Danio rerio Protein NipSnap homolog 1 (nipsnap1)

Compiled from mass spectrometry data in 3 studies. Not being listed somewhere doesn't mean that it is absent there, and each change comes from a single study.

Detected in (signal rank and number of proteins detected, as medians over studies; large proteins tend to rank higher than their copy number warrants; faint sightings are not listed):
- sperm	no. 690 of 4700 (1 study)
- liver	no. 800 of 5200 (1 study)
- embryo	no. 4600 of 7700 (1 study)